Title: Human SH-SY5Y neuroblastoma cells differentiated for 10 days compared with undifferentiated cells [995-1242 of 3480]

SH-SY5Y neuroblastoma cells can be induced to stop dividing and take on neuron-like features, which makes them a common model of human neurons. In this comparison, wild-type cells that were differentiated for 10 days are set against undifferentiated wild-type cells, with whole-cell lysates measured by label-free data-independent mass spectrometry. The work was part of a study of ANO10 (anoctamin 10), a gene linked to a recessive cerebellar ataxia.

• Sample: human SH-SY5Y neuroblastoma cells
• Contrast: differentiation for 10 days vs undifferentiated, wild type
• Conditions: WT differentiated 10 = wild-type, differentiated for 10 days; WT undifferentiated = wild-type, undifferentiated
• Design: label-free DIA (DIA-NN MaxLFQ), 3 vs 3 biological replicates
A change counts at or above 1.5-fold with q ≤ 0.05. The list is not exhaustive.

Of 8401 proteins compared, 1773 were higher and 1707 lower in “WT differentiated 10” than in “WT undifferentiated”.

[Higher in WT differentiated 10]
Gene	Description	Fold change	Same direction in
CTSA	Lysosomal protective protein	2.5x	3/3
LAMP1	Lysosome-associated membrane glycoprotein 1	2.5x	3/3
HSD17B10	3-hydroxyacyl-CoA dehydrogenase type-2	2.5x	3/3
STX7	Syntaxin-7	2.5x	3/3
ITGA2	Integrin alpha-2	2.5x	3/3
DECR1	2,4-dienoyl-CoA reductase [(3E)-enoyl-CoA-producing], mitochondrial	2.5x	3/3
NDFIP1	NEDD4 family-interacting protein 1	2.5x	3/3
SLC27A1	Long-chain fatty acid transport protein 1	2.5x	3/3
REEP6	Receptor expression-enhancing protein 6	2.5x	3/3
R3HDM4	R3H domain-containing protein 4	2.5x	3/3
TNFRSF1A	Tumor necrosis factor receptor superfamily member 1A	2.5x	3/3
PTPMT1	Phosphatidylglycerophosphatase and protein-tyrosine phosphatase 1	2.5x	3/3
EDNRA	Endothelin-1 receptor	2.5x	3/3
OSTM1	Osteopetrosis-associated transmembrane protein 1	2.5x	3/3
ABCC10	ATP-binding cassette sub-family C member 10	2.5x	3/3
SPRYD4	SPRY domain-containing protein 4	2.5x	3/3
NAGPA	N-acetylglucosamine-1-phosphodiester alpha-N-acetylglucosaminidase	2.5x	3/3
RRM2B	Ribonucleoside-diphosphate reductase subunit M2 B	2.5x	3/3
IDH3G	Isocitrate dehydrogenase [NAD] subunit gamma, mitochondrial	2.5x	3/3
KDSR	3-ketodihydrosphingosine reductase	2.5x	3/3
GPR137B	Integral membrane protein GPR137B	2.5x	3/3
VAT1	Synaptic vesicle membrane protein VAT-1 homolog	2.5x	3/3
TTYH2	Protein tweety homolog 2	2.5x	3/3
GNPDA1	Glucosamine-6-phosphate deaminase 1	2.5x	3/3
CCDC127	Coiled-coil domain-containing protein 127	2.5x	3/3
CEBPZOS	Protein CEBPZOS	2.5x	3/3
SLC37A3	Sugar phosphate exchanger 3	2.5x	3/3
STAT3	Signal transducer and activator of transcription 3	2.5x	3/3
C18orf32	UPF0729 protein C18orf32	2.5x	3/3
GXYLT2	Glucoside xylosyltransferase 2	2.5x	3/3
ITGB5	Integrin beta-5	2.5x	3/3
PTPRA	Receptor-type tyrosine-protein phosphatase alpha	2.5x	3/3
GDE1	Glycerophosphodiester phosphodiesterase 1	2.5x	3/3
OCIAD1	OCIA domain-containing protein 1	2.5x	3/3
TNFRSF10B	Tumor necrosis factor receptor superfamily member 10B	2.5x	3/3
ADAP1	Arf-GAP with dual PH domain-containing protein 1	2.5x	3/3
PLBD2	Putative phospholipase B-like 2	2.5x	3/3
SLC41A3	Solute carrier family 41 member 3	2.5x	3/3
TXNRD1	Thioredoxin reductase 1, cytoplasmic	2.4x	3/3
NOVA2	RNA-binding protein Nova-2	2.4x	3/3
MFF	Mitochondrial fission factor	2.4x	3/3
ZDHHC8	Palmitoyltransferase ZDHHC8	2.4x	3/3
ASPHD1	Aspartate beta-hydroxylase domain-containing protein 1	2.4x	3/3
FBXW9	F-box/WD repeat-containing protein 9	2.4x	3/3
RDH13	Retinol dehydrogenase 13	2.4x	3/3
RAI14	Ankycorbin	2.4x	3/3
DNAJB4	DnaJ homolog subfamily B member 4	2.4x	3/3
NIPSNAP2	Protein NipSnap homolog 2	2.4x	3/3
TSPO	Translocator protein	2.4x	3/3
CACNA2D1	Voltage-dependent calcium channel subunit alpha-2/delta-1	2.4x	3/3
GSTT1	Glutathione S-transferase theta-1	2.4x	3/3
LONP1	Lon protease homolog, mitochondrial	2.4x	3/3
RDH11	Retinol dehydrogenase 11	2.4x	3/3
SCD	Stearoyl-CoA desaturase	2.4x	3/3
SNX8	Sorting nexin-8	2.4x	3/3
PIP4P1	Type 1 phosphatidylinositol 4,5-bisphosphate 4-phosphatase	2.4x	3/3
CEND1	Cell cycle exit and neuronal differentiation protein 1	2.4x	3/3
PLS3	Plastin-3	2.4x	3/3
ECI1	Enoyl-CoA delta isomerase 1, mitochondrial	2.4x	3/3
CHP1	Calcineurin B homologous protein 1	2.4x	3/3
MFSD8	Major facilitator superfamily domain-containing protein 8	2.4x	3/3
ACOT8	Acyl-coenzyme A thioesterase 8	2.4x	3/3
SFXN5	Sideroflexin-5	2.4x	3/3
ZBED3	Zinc finger BED domain-containing protein 3	2.4x	3/3
COX18	Cytochrome c oxidase assembly protein COX18, mitochondrial	2.4x	3/3
DHRSX	Polyprenol dehydrogenase	2.4x	3/3
STON1	Stonin-1	2.4x	3/3
PARD6B	Partitioning defective 6 homolog beta	2.4x	3/3
RHBDD3	Rhomboid domain-containing protein 3	2.4x	3/3
PSAT1	Phosphoserine aminotransferase	2.4x	3/3
CHCHD4	Mitochondrial intermembrane space import and assembly protein 40	2.4x	3/3
MAN2B2	Epididymis-specific alpha-mannosidase	2.4x	3/3
SLC49A4	Solute carrier family 49 member 4	2.4x	3/3
DENND3	DENN domain-containing protein 3	2.4x	3/3
CASP6	Caspase-6	2.4x	3/3
SURF1	Surfeit locus protein 1	2.4x	3/3
PRKAA2	5'-AMP-activated protein kinase catalytic subunit alpha-2	2.4x	3/3
LRCH2	Leucine-rich repeat and calponin homology domain-containing protein 2	2.4x	3/3
ALDH1B1	Aldehyde dehydrogenase X, mitochondrial	2.4x	3/3
ACAA1	3-ketoacyl-CoA thiolase, peroxisomal	2.4x	3/3
SLC25A1	Tricarboxylate transport protein, mitochondrial	2.4x	3/3
DIABLO	Diablo IAP-binding mitochondrial protein	2.4x	3/3
DUSP16	Dual specificity protein phosphatase 16	2.4x	3/3
RETREG3	Reticulophagy regulator 3	2.4x	3/3
PLD3	5'-3' exonuclease PLD3	2.4x	3/3
SCARB1	Scavenger receptor class B member 1	2.4x	3/3
GCA	Grancalcin	2.4x	3/3
RAB4B	Ras-related protein Rab-4B	2.4x	3/3
EPHX2	Bifunctional epoxide hydrolase 2	2.4x	3/3
CD47	Leukocyte surface antigen CD47	2.3x	3/3
GGPS1	Geranylgeranyl pyrophosphate synthase	2.3x	3/3
PPOX	Protoporphyrinogen oxidase	2.3x	3/3
ZDHHC5	Palmitoyltransferase ZDHHC5	2.3x	3/3
CDS2	Phosphatidate cytidylyltransferase 2	2.3x	3/3
ANKH	Mineralization regulator ANKH	2.3x	3/3
PI4K2A	Phosphatidylinositol 4-kinase type 2-alpha	2.3x	3/3
PEX14	Peroxisomal membrane protein PEX14	2.3x	3/3
VMA21	Vacuolar ATPase assembly integral membrane protein VMA21	2.3x	3/3
PRCP	Lysosomal Pro-X carboxypeptidase	2.3x	3/3
ITPRID2	Protein ITPRID2	2.3x	3/3
SOX9	Transcription factor SOX-9	2.3x	3/3
PNPLA8	Calcium-independent phospholipase A2-gamma	2.3x	3/3
LMF1	Lipase maturation factor 1	2.3x	3/3
LDLR	Low-density lipoprotein receptor	2.3x	3/3
ME1	NADP-dependent malic enzyme	2.3x	3/3
MTX2	Metaxin-2	2.3x	3/3
MTIF2	Translation initiation factor IF-2, mitochondrial	2.3x	3/3
ACOX3	Peroxisomal acyl-coenzyme A oxidase 3	2.3x	3/3
SUMF2	Inactive C-alpha-formylglycine-generating enzyme 2	2.3x	3/3
LAMTOR1	Ragulator complex protein LAMTOR1	2.3x	3/3
ACAD11	Acyl-CoA dehydrogenase family member 11	2.3x	3/3
PSME1	Proteasome activator complex subunit 1	2.3x	3/3
ENTPD5	Nucleoside diphosphate phosphatase ENTPD5	2.3x	3/3
AP1AR	AP-1 complex-associated regulatory protein	2.3x	3/3
ARSA	Arylsulfatase A	2.3x	3/3
GNS	N-acetylglucosamine-6-sulfatase	2.3x	3/3
USP30	Ubiquitin carboxyl-terminal hydrolase 30	2.3x	3/3
PAFAH2	Platelet-activating factor acetylhydrolase 2, cytoplasmic	2.3x	3/3
PRXL2A	Peroxiredoxin-like 2A	2.3x	3/3
TMEM68	DGAT1/2-independent enzyme synthesizing storage lipids	2.3x	3/3
CLCC1	Chloride channel CLIC-like protein 1	2.3x	3/3
STK11IP	Serine/threonine-protein kinase 11-interacting protein	2.3x	3/3
BAK1	Bcl-2 homologous antagonist/killer	2.3x	3/3
LAMTOR2	Ragulator complex protein LAMTOR2	2.3x	3/3
ANXA11	Annexin A11	2.3x	3/3

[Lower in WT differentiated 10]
Gene	Protein	Fold change	Same direction in
PIAS1	E3 SUMO-protein ligase PIAS1	2.6x	3/3
FBXL6	F-box/LRR-repeat protein 6	2.6x	3/3
ACE	Angiotensin-converting enzyme	2.6x	3/3
LRRC41	Leucine-rich repeat-containing protein 41	2.6x	3/3
SMC5	Structural maintenance of chromosomes protein 5	2.6x	3/3
POLK	DNA polymerase kappa	2.6x	3/3
CGGBP1	CGG triplet repeat-binding protein 1	2.6x	3/3
RNF112	RING finger protein 112	2.6x	3/3
RCOR1	REST corepressor 1	2.6x	3/3
UCK2	Uridine-cytidine kinase 2	2.6x	3/3
CENPC	Centromere protein C	2.5x	3/3
FMNL3	Formin-like protein 3	2.5x	3/3
FZD2	Frizzled-2	2.5x	3/3
HAUS5	HAUS augmin-like complex subunit 5	2.5x	3/3
DEK	Protein DEK	2.5x	3/3
SMC1A	Structural maintenance of chromosomes protein 1A	2.5x	3/3
SMC6	Structural maintenance of chromosomes protein 6	2.5x	3/3
NUMA1	Nuclear mitotic apparatus protein 1	2.5x	3/3
ZBTB38	Zinc finger and BTB domain-containing protein 38	2.5x	3/3
COX7C	Cytochrome c oxidase subunit 7C, mitochondrial	2.5x	3/3
SLC25A38	Mitochondrial glycine transporter	2.5x	3/3
JAG1	Protein jagged-1	2.5x	3/3
RXRB	Retinoic acid receptor RXR-beta	2.5x	3/3
NCOA3	Nuclear receptor coactivator 3	2.5x	3/3
MT-ND4	NADH-ubiquinone oxidoreductase chain 4	2.5x	3/3
FMN1	Formin-1	2.5x	3/3
TRIM24	Transcription intermediary factor 1-alpha	2.5x	3/3
PTBP2	Polypyrimidine tract-binding protein 2	2.5x	3/3
CHD9	Chromodomain-helicase-DNA-binding protein 9	2.5x	3/3
EED	Polycomb protein EED	2.5x	3/3
ANKS3	Ankyrin repeat and SAM domain-containing protein 3	2.5x	3/3
REM1	GTP-binding protein REM 1	2.5x	3/3
COL5A1	Collagen alpha-1(V) chain	2.5x	3/3
AKAP6	A-kinase anchor protein 6	2.5x	3/3
UBASH3B	Ubiquitin-associated and SH3 domain-containing protein B	2.5x	3/3
LRRC42	Leucine-rich repeat-containing protein 42	2.5x	3/3
ZNF608	Zinc finger protein 608	2.5x	2/2
CAMK4	Calcium/calmodulin-dependent protein kinase type IV	2.5x	3/3
RASA3	Ras GTPase-activating protein 3	2.5x	3/3
RNF10	E3 ubiquitin-protein ligase RNF10	2.5x	3/3
ZNHIT1	Zinc finger HIT domain-containing protein 1	2.5x	3/3
PCNA	Proliferating cell nuclear antigen	2.5x	3/3
STAG2	Cohesin subunit SA-2	2.5x	3/3
MTCL2	Microtubule cross-linking factor 2	2.5x	3/3
NSMCE4A	Non-structural maintenance of chromosomes element 4 homolog A	2.5x	3/3
ZNF124	Zinc finger protein 124	2.5x	3/3
PIAS3	E3 SUMO-protein ligase PIAS3	2.5x	3/3
LIMD2	LIM domain-containing protein 2	2.5x	3/3
BRF1	Transcription factor IIIB 90 kDa subunit	2.5x	3/3
FIRRM	FIGNL1-interacting regulator of recombination and mitosis	2.5x	3/3
ASAP2	Arf-GAP with SH3 domain, ANK repeat and PH domain-containing protein 2	2.4x	3/3
CLTCL1	Clathrin heavy chain 2	2.4x	3/3
NOSIP	Nitric oxide synthase-interacting protein	2.4x	3/3
LMNA	Prelamin-A/C	2.4x	3/3
ALMS1	Centrosome-associated protein ALMS1	2.4x	3/3
CASP2	Caspase-2	2.4x	3/3
MSL2	E3 ubiquitin-protein ligase MSL2	2.4x	3/3
ZNF430	Zinc finger protein 430	2.4x	2/2
FASTKD2	FAST kinase domain-containing protein 2, mitochondrial	2.4x	3/3
SAMD4A	Protein Smaug homolog 1	2.4x	3/3
ZNF407	Zinc finger protein 407	2.4x	3/3
ELK3	ETS domain-containing protein Elk-3	2.4x	3/3
RBM3	RNA-binding protein 3	2.4x	3/3
ELAVL2	ELAV-like protein 2	2.4x	3/3
CCND3	G1/S-specific cyclin-D3	2.4x	3/3
MMP2	72 kDa type IV collagenase	2.4x	2/2
EYA3	Protein phosphatase EYA3	2.4x	3/3
CLMN	Calmin	2.4x	3/3
THUMPD2	U6 snRNA (guanine-N(2))-methyltransferase THUMPD2	2.4x	3/3
CTDSPL	CTD small phosphatase-like protein	2.4x	3/3
MAPT	Microtubule-associated protein tau	2.4x	3/3
GRB14	Growth factor receptor-bound protein 14	2.4x	3/3
CCN1	CCN family member 1	2.4x	3/3
PMS1	PMS1 protein homolog 1	2.4x	3/3
KCNQ5	Potassium voltage-gated channel subfamily KQT member 5	2.4x	3/3
GNAI1	Guanine nucleotide-binding protein G(i) subunit alpha-1	2.4x	3/3
NT5E	5'-nucleotidase	2.4x	3/3
PRIMPOL	DNA-directed primase/polymerase protein	2.4x	3/3
ATRNL1	Attractin-like protein 1	2.4x	3/3
TOPBP1	DNA topoisomerase 2-binding protein 1	2.4x	3/3
POLE3	DNA polymerase epsilon subunit 3	2.4x	3/3
GRSF1	G-rich sequence factor 1	2.4x	3/3
ZMYM3	Zinc finger MYM-type protein 3	2.4x	3/3
RPS6KA5	Ribosomal protein S6 kinase alpha-5	2.4x	3/3
STAG1	Cohesin subunit SA-1	2.4x	3/3
DOHH	Deoxyhypusine hydroxylase	2.4x	3/3
TMEM97	Sigma intracellular receptor 2	2.4x	3/3
KHK	Ketohexokinase	2.4x	3/3
MUS81	Structure-specific endonuclease subunit MUS81	2.4x	2/2
SMC3	Structural maintenance of chromosomes protein 3	2.3x	3/3
SELENOF	Selenoprotein F	2.3x	3/3
L3MBTL2	Lethal(3)malignant brain tumor-like protein 2	2.3x	3/3
LAMB2	Laminin subunit beta-2	2.3x	3/3
PDS5A	Sister chromatid cohesion protein PDS5 homolog A	2.3x	3/3
PDE3A	cGMP-inhibited 3',5'-cyclic phosphodiesterase 3A	2.3x	3/3
SAAL1	Protein SAAL1	2.3x	3/3
L3MBTL3	Lethal(3)malignant brain tumor-like protein 3	2.3x	3/3
NDUFS6	NADH dehydrogenase [ubiquinone] iron-sulfur protein 6, mitochondrial	2.3x	3/3
USP22	Ubiquitin carboxyl-terminal hydrolase 22	2.3x	3/3
ELAVL4	ELAV-like protein 4	2.3x	3/3
TRIM47	E3 ubiquitin-protein ligase TRIM47	2.3x	3/3
TJP2	Tight junction protein 2	2.3x	3/3
NIBAN2	Protein Niban 2	2.3x	3/3
SASS6	Spindle assembly abnormal protein 6 homolog	2.3x	2/2
LRP11	Low-density lipoprotein receptor-related protein 11	2.3x	3/3
ERRFI1	ERBB receptor feedback inhibitor 1	2.3x	3/3
ITPK1	Inositol-tetrakisphosphate 1-kinase	2.3x	3/3
TARBP1	tRNA (guanosine(18)-2'-O)-methyltransferase TARBP1	2.3x	3/3
RNF220	E3 ubiquitin-protein ligase RNF220	2.3x	3/3
PRR14	Proline-rich protein 14	2.3x	3/3
NYNRIN	Protein NYNRIN	2.3x	3/3
EBF1	Transcription factor COE1	2.3x	2/2
ZNF639	Zinc finger protein 639	2.3x	2/2
PER1	Period circadian protein homolog 1	2.3x	2/2
RAD21	Double-strand-break repair protein rad21 homolog	2.3x	3/3
KDM2A	Lysine-specific demethylase 2A	2.3x	3/3
MYSM1	Deubiquitinase MYSM1	2.3x	3/3
CEP128	Centrosomal protein of 128 kDa	2.3x	3/3
PTMA	Prothymosin alpha	2.3x	3/3
RNASEH2A	Ribonuclease H2 subunit A	2.3x	3/3
SELENON	Selenoprotein N	2.3x	3/3
MORF4L1	Mortality factor 4-like protein 1	2.3x	3/3
ENDOG	Endonuclease G, mitochondrial	2.3x	3/3